## RELA, Transcription factor p65 in Homo sapiens (entries 1 to 263 of 790)

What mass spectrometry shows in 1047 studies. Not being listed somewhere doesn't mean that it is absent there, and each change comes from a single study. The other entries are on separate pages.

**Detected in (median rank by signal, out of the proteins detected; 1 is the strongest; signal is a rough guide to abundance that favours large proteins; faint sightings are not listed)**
- OMM2.3 cells  #210 of 3300 (1 study)
- skin mast cells  #230 of 2900 (1 study)
- dental pulp stem cells  #370 of 4400 (1 study)
- adipose tissue mast cells  #310 of 3000 (1 study)
- LM3 cells  #570 of 5300 (1 study)
- HEK293A cells  #550 of 4400 (1 study)
- SNU-423 cells  #700 of 6600 (1 study)
- liver sinusoidal endothelial cells  #730 of 6800 (1 study)
- LX-2 cells  #800 of 7300 (2 studies)
- synovial fibroblasts  #740 of 6000 (1 study)
- vertebra bone marrow  #770 of 5400 (1 study)
- aortic smooth muscle cells  #850 of 5300 (1 study)
- anterior lens capsule  #900 of 5500 (1 study)
- OE33 cells  #900 of 5500 (1 study)
- bone marrow stromal stem cells  #760 of 3700 (1 study)
- iPSC-derived skeletal muscle cells  #430 of 1200 (1 study)
- cultured cancer cells  #1200 of 8300 (1 study)
- EBC-1 cells  #1100 of 7100 (1 study)
- KM12C cells  #1100 of 6800 (1 study)
- hepatic stellate cells  #1100 of 6400 (1 study)
- brown adipocytes  #760 of 3100 (1 study)
- Panc-1 cells  #1000 of 5600 (8 studies, middle half 990 to 1500)
- ES-2 cells  #1000 of 4800 (1 study)
- memory T cells  #1100 of 5500 (1 study)
- NALM-6 cells  #1300 of 8100 (1 study)
- OPM-2 cells  #1300 of 8100 (1 study)
- aortic endothelial cells  #1200 of 6100 (2 studies, 530 to 1800)
- LPS141 cells  #1200 of 6600 (1 study)
- intestine  #760 of 2600 (1 study)
- H441 cells  #1300 of 7700 (2 studies, 1200 to 1500)
- OECM-1 cells  #1200 of 6700 (1 study)
- white matter  #770 of 2600 (1 study)
- SCC13 cells  #1000 of 4400 (1 study)
- lung adenocarcinoma cells  #1300 of 7100 (2 studies, 1000 to 1500)
- brain microvascular endothelial cells  #1100 of 4900 (5 studies, 800 to 1700)
- DU145 cells  #1200 of 6200 (2 studies, 1000 to 1400)
- placenta barrier model  #1300 of 7000 (1 study)
- lung endothelial cells  #1400 of 8500 (1 study)
- VCaP cells  #1200 of 6300 (2 studies, 1000 to 1500)
- meibomian gland carcinoma cells  #960 of 3800 (1 study)
- LP-1 cells  #1500 of 8100 (1 study)
- naive T cells  #1200 of 5400 (1 study)
- NCI-H292 cells  #1200 of 6000 (1 study)
- BLM cells  #1400 of 7700 (1 study)
- CD8+ T cell clones  #870 of 2800 (1 study)
- Hep3B2.1-7 cells  #1300 of 6600 (1 study)
- pelvis bone marrow  #1200 of 5500 (1 study)
- kidney endothelial cells  #1500 of 8500 (1 study)
- low-density neutrophils  #940 of 3200 (1 study)
- MFM223 and MDA-MB-231 cells  #1400 of 6900 (1 study)
- appendix  #750 of 2000 (1 study)
- CD4+ T cells  #1500 of 7700 (3 studies, 1300 to 4300)
- hTERT RPE-1 cells  #1400 of 7100 (3 studies, 820 to 2100)
- lymphoma cell lines  #1600 of 9100 (1 study)
- dermal lymphatic endothelial cells  #1200 of 4600 (1 study)
- SK-MEL-147 cells  #1500 of 8000 (1 study)
- choroid plexus organoids  #1400 of 6300 (1 study)
- NCI-H838 cells  #960 of 3100 (1 study)
- microglia  #1500 of 7200 (1 study)
- BT-474 cells  #1300 of 5800 (4 studies, 570 to 2200)
- SW1990 cells  #1400 of 7000 (1 study)
- SK-OV-3 cells  #1100 of 4400 (4 studies, 960 to 1400)
- skull bone marrow  #1200 of 4300 (1 study)
- cardiac endothelial cells  #1600 of 8400 (1 study)
- brain endothelial cells  #1600 of 8500 (1 study)
- HSMM-C3 cells  #1100 of 4100 (1 study)
- B cells  #950 of 2900 (3 studies, 500 to 2500)
- tonsil  #1300 of 5000 (1 study)
- Merkel cell carcinoma xenograft tumor (Homo sapiens with Mus musculus)  #1900 of 11000 (1 study)
- SW1463 cells  #1700 of 8600 (1 study)
- liver metastasis  #1500 of 7000 (1 study)
- KBM-7 cells  #1600 of 7500 (1 study)
- pancreatic stellate cells  #1200 of 4200 (1 study)
- PSN1 cells  #1700 of 8900 (1 study)
- GAMG cells  #1500 of 7000 (2 studies, 920 to 2200)
- A549-hACE2 cells (Homo sapiens with Severe acute respiratory syndrome coronavirus 2)  #1500 of 6700 (1 study)
- liver endothelial cells  #1700 of 8400 (1 study)
- A549-hACE2 cells  #1500 of 6700 (1 study)
- EA.hy926 cells  #1700 of 7900 (2 studies, 1200 to 2100)
- BJ-5ta cells  #1500 of 6400 (1 study)
- Ewing sarcoma cells  #1600 of 7300 (1 study)
- mature monocyte-derived dendritic cells (Homo sapiens with human herpesvirus 2)  #1200 of 3800 (1 study)
- SK-N-SH cells (Homo sapiens with Severe acute respiratory syndrome coronavirus 2)  #1300 of 4600 (1 study)
- monocyte-derived mature dendritic cells (Homo sapiens with Human alphaherpesvirus 2)  #1200 of 3900 (1 study)
- liver spheroids  #1500 of 5900 (1 study)
- bronchial epithelial cells (Homo sapiens with Severe acute respiratory syndrome-related coronavirus)  #1400 of 5400 (1 study)
- umbilical vein endothelial cells  #1400 of 5600 (4 studies, 1200 to 2200)
- blood outgrowth endothelial cells  #1700 of 8300 (1 study)
- KM12SM cells  #1600 of 6700 (1 study)
- KG-1a cells  #1500 of 6000 (1 study)
- mesenchymal stem cells  #1300 of 4800 (4 studies, 420 to 3400)
- bronchial epithelial cells  #1200 of 3600 (2 studies, 960 to 1400)
- articular chondrocytes  #1600 of 7200 (1 study)
- bone marrow mesenchymal stromal cells  #1300 of 4800 (2 studies, 740 to 2000)
- LS180 cells  #2000 of 11000 (1 study)
- Flp-In 293 cells  #1700 of 7700 (1 study)
- bronchial epithelial cells (Homo sapiens with Severe acute respiratory syndrome coronavirus 2)  #1400 of 5400 (1 study)
- head and neck squamous cell carcinoma tumor  #1900 of 9200 (1 study)
- 1321N1 cells  #2100 of 11000 (1 study)
- melanoma  #1700 of 7300 (3 studies, 1500 to 2000)
- podocytes  #1100 of 2900 (1 study)
- HMEC-1 cells  #1100 of 3300 (1 study)
- DAOY cells  #1600 of 5900 (2 studies, 1500 to 1600)
- PANC-1 and stellate cell co-culture  #950 of 2200 (1 study)
- astrocytes  #1300 of 4000 (3 studies, 1300 to 3300)
- OVSAHO cells  #1400 of 5000 (1 study)
- AC16 cells (Homo sapiens with Severe acute respiratory syndrome coronavirus 2)  #1300 of 4400 (1 study)
- HK-2 cells (Homo sapiens with Severe acute respiratory syndrome coronavirus 2)  #1300 of 4300 (1 study)
- BT-549 cells  #1600 of 5900 (4 studies, 930 to 2300)
- tumor  #1600 of 6200 (1 study)
- TEX cells  #1700 of 6800 (1 study)
- NCH82 cells  #1100 of 2600 (1 study)
- UM-UC-3 cells  #1300 of 4100 (2 studies, 1200 to 1500)
- HUVEC  #1700 of 6500 (5 studies, 1600 to 2400)
- endothelial colony forming cells  #1900 of 8300 (1 study)
- Hs 578T cells  #1600 of 5600 (2 studies, 600 to 2500)
- SQ20B cells  #1200 of 3200 (1 study)
- lentoid bodies  #2000 of 8700 (1 study)
- mobilized peripheral blood CD34+ cells  #1900 of 8300 (1 study)
- T47D cells  #1500 of 5200 (6 studies, 820 to 2300)
- pericytes  #1700 of 6500 (1 study)
- RKO cells  #1500 of 5200 (9 studies, middle half 1200 to 1800)
- leukemic stem/progenitor cells  #1900 of 7800 (1 study)
- KMS-34 cells  #1500 of 4700 (1 study)
- NB1 cells  #1900 of 8300 (2 studies, 1800 to 2100)
- HUVEC-CS cells  #1600 of 5900 (1 study)
- colon  #1400 of 4400 (6 studies, 830 to 1800)
- naive B cells  #1200 of 3300 (2 studies, 880 to 1600)
- fibroblastic foci  #1100 of 2700 (1 study)
- oral squamous cell carcinoma  #1500 of 4600 (1 study)
- monocyte-derived mature dendritic cells  #1300 of 3900 (1 study)
- KURAMOCHI cells  #1500 of 5100 (1 study)
- KGN cells  #1400 of 4100 (3 studies, 980 to 1800)
- PC-3 cells  #1700 of 5800 (10 studies, middle half 1400 to 1900)
- prostate tumor orthograft (Homo sapiens with Mus musculus)  #1200 of 3000 (1 study)
- iPSC-derived myoblasts  #1600 of 5700 (1 study)
- exocrine pancreas parenchyma  #1700 of 5900 (1 study)
- skin fibroblasts  #1400 of 4100 (7 studies, 83 to 2200)
- ABC-1 cells  #1300 of 3300 (1 study)
- SNU-387 cells  #1700 of 6300 (2 studies, 1400 to 2000)
- luminal progenitor cells  #1700 of 5800 (1 study)
- CaOV3 cells  #1600 of 5000 (1 study)
- HT-29 cells  #1900 of 7100 (6 studies, 1700 to 2500)
- prostate cancer organoids  #1900 of 7100 (1 study)
- osteoblasts  #1900 of 7100 (1 study)
- HEK293 Flp-In cells  #2000 of 8400 (1 study)
- MNT-1 cells  #1700 of 5800 (2 studies, 680 to 2700)
- JeKo-1 cells  #1700 of 5500 (1 study)
- A2780 cells  #1900 of 7300 (3 studies, 1800 to 2000)
- 143B cells  #1500 of 4500 (1 study)
- RPMI-8226 cells  #1800 of 6200 (2 studies, 1400 to 2200)
- A673 cells  #1700 of 5900 (2 studies, 960 to 2500)
- K562 cells  #1700 of 5900 (24 studies, middle half 1400 to 2100)
- lung tumor  #1700 of 5700 (4 studies, 1400 to 2300)
- HMy2.C1R cells  #2000 of 7700 (1 study)
- MD55A3 cells  #2000 of 7700 (1 study)
- limbal epithelial stem cells  #1400 of 4100 (1 study)
- endothelial cells  #1500 of 4300 (1 study)
- T24 cells  #1700 of 5700 (3 studies, 1300 to 1800)
- visceral adipose tissue  #1100 of 2400 (2 studies, 640 to 1600)
- CD34+ hematopoietic stem/progenitor cells  #1900 of 7000 (1 study)
- ME-1 cells  #1700 of 5800 (1 study)
- D283 Med cells  #2200 of 9600 (1 study)
- fibroblasts (Homo sapiens with Murine respirovirus)  #1900 of 7300 (1 study)
- CD8+ CAR-T cells  #1800 of 6400 (1 study)
- U251 cells  #1700 of 5400 (3 studies, 1700 to 2200)
- H1299 cells  #2000 of 7300 (3 studies, 1400 to 2300)
- cartilage chondrocytes  #1300 of 3100 (1 study)
- monocyte-derived mature dendritic cells (Homo sapiens with Human alphaherpesvirus 1)  #1400 of 3900 (1 study)
- breast tumor  #1500 of 4400 (6 studies, 1200 to 3200)
- kidney organoids  #1400 of 3800 (2 studies, 720 to 2100)
- pancreatic stroma  #1700 of 5300 (1 study)
- THP-1 macrophages  #1700 of 5500 (7 studies, 620 to 3600)
- Mast97 cells  #2200 of 8700 (1 study)
- SKOV3-IP1 cells  #1800 of 6300 (1 study)
- NCI-H1975 cells  #1700 of 5500 (2 studies, 1600 to 1800)
- jejunal enteroids  #1900 of 6700 (1 study)
- HCCLM3 cells  #1800 of 5800 (1 study)
- THP-1 cells (Homo sapiens with Semliki Forest virus)  #1600 of 4900 (1 study)
- cervical squamous cell carcinoma cells  #1900 of 6300 (1 study)
- NIH:OVCAR-3 cells  #1600 of 4900 (1 study)
- coronary artery endothelial cells  #1600 of 4800 (2 studies, 1300 to 1900)
- glioblastoma cells  #1900 of 6400 (5 studies, 720 to 2300)
- SUIT-2 cells  #1100 of 2300 (2 studies)
- pericytes (Homo sapiens with Human immunodeficiency virus 1 with Severe acute respiratory syndrome coronavirus 2)  #1900 of 6500 (1 study)
- kidney  #1600 of 4500 (3 studies, 1200 to 2500)
- ovarian clear cell carcinoma cells  #1800 of 6100 (1 study)
- MDA-MB-231 cells  #1600 of 4700 (31 studies, middle half 1300 to 1900)
- HEL cells  #1700 of 5500 (1 study)
- MOLM-13 cells  #1600 of 4800 (4 studies, 980 to 2400)
- H1688 cells  #1100 of 2200 (1 study)
- Patu-T cells  #1200 of 2800 (1 study)
- peripheral blood mononuclear cells  #1800 of 5900 (5 studies, 1500 to 2100)
- organotypic epidermis  #1900 of 6700 (1 study)
- CD8+ T cells  #1200 of 2400 (2 studies, 800 to 1500)
- U-87 MG cells  #2000 of 7400 (3 studies, 1200 to 3100)
- ovarian tumor  #2000 of 7300 (3 studies, 1700 to 2500)
- dermal fibroblasts  #1700 of 5000 (9 studies, middle half 1200 to 1900)
- SH-SY5Y cells  #2000 of 7300 (14 studies, middle half 1700 to 2100)
- QBI-293 cells  #2000 of 7000 (1 study)
- HaCaT cells  #1700 of 4900 (6 studies, 900 to 3200)
- ML-2 cells  #1800 of 5800 (1 study)
- CHP-212 cells  #1000 of 1900 (1 study)
- CD4+CCR6+ T cells  #1700 of 5000 (1 study)
- foreskin fibroblasts  #1300 of 3000 (3 studies, 1000 to 1500)
- SEM cells  #2200 of 8100 (1 study)
- RERF-LC-KJ cells  #1400 of 3300 (1 study)
- MAST109 cells  #2300 of 8700 (1 study)
- medulloblastoma  #2100 of 7700 (2 studies, 1700 to 2500)
- A1847 cells  #1600 of 4400 (1 study)
- sperm  #1700 of 5000 (4 studies, 920 to 2500)
- urothelial cells (Homo sapiens with BK polyomavirus)  #2100 of 7500 (1 study)
- EOL-1 cells  #1900 of 5900 (1 study)
- SD-1 cells  #1800 of 5700 (1 study)
- pancreatic tumor  #2200 of 8200 (2 studies, 1300 to 3100)
- epidermis of skin equivalent  #1500 of 3700 (1 study)
- IMR-90 cells  #2100 of 7500 (1 study)
- KARPAS-45 cells  #1400 of 3400 (1 study)
- WI-38 cells  #1200 of 2500 (1 study)
- HD-MB03 cells  #1600 of 4300 (2 studies, 1400 to 1800)
- kidney tubular epithelial cells  #2400 of 9200 (1 study)
- SW620 cells  #2000 of 6700 (4 studies, 900 to 2200)
- chronic lymphocytic leukemia cells  #1500 of 3800 (3 studies, 1200 to 1900)
- T cells  #1500 of 3900 (6 studies, 700 to 2300)
- pericytes (Homo sapiens with Severe acute respiratory syndrome coronavirus 2)  #2000 of 6500 (1 study)
- monocytes  #1300 of 2800 (3 studies, 770 to 1600)
- HCT116 cells  #1900 of 5700 (28 studies, middle half 1600 to 2300)
- IGROV1 cells  #1800 of 5200 (1 study)
- mesangial cells  #2100 of 6800 (1 study)
- A431 cells  #2200 of 7900 (3 studies, 2200 to 3800)
- cholangiocytes  #2200 of 7500 (1 study)
- Huh7 xenograft tumor (Homo sapiens with Mus musculus)  #1700 of 4400 (1 study)
- HK-2 cells  #1700 of 4600 (2 studies, 1000 to 2400)
- lung microvascular endothelial cells  #1700 of 4600 (1 study)
- endometrium  #1600 of 4000 (1 study)
- mature monocyte-derived dendritic cells (Homo sapiens with human herpesvirus 1)  #1600 of 3800 (1 study)
- A549-ACE2 cells (Homo sapiens with Severe acute respiratory syndrome coronavirus 2)  #1900 of 5700 (3 studies, 1000 to 2100)
- triple-negative breast cancer cells  #1200 of 2300 (1 study)
- differentiated neural progenitor cells  #2000 of 5900 (1 study)
- urothelial cells  #2200 of 7500 (1 study)
- A375 cells  #2000 of 6000 (13 studies, middle half 1500 to 2400)
- mammary epithelial and breast cancer cell lines  #1700 of 4300 (1 study)
- EGI-1 cells  #2000 of 5800 (1 study)
- pleura  #1900 of 5500 (1 study)
- U2OS cells  #1800 of 5000 (19 studies, middle half 1500 to 2300)
- thyroid  #1100 of 1900 (1 study)
- iPSC-derived astrocytes  #2100 of 6900 (3 studies, 1800 to 4100)
- synovial membrane  #2100 of 7000 (1 study)
- JJN-3 cells  #2400 of 8400 (1 study)
- mature monocyte-derived dendritic cells  #1600 of 3800 (1 study)
- A431/CCKBR cells  #1500 of 3500 (1 study)
- SUM159PT cells  #1900 of 5600 (5 studies, 1400 to 2800)
- macrophages  #1600 of 3600 (2 studies, 1200 to 1900)
- OCI-Ly1 cells  #2300 of 7900 (1 study)
- OCI-AML5 cells  #2000 of 5900 (1 study)
- bronchoalveolar lavage fluid  #1800 of 4600 (1 study)
- HCA2 fibroblasts  #1200 of 2000 (1 study)
- A549-ACE2 cells (Homo sapiens with Severe acute respiratory syndrome-related coronavirus)  #2000 of 5700 (1 study)
- SaOS-2 cells  #1900 of 5400 (2 studies, 390 to 3400)
- Hs 766T cells  #1300 of 2400 (2 studies, 1200 to 1400)
- HEK293 cells  #2000 of 6100 (43 studies, middle half 1800 to 2500)
- MM.1S cells  #2000 of 5600 (8 studies, middle half 1700 to 2100)
- LS1034 cells  #2300 of 7900 (1 study)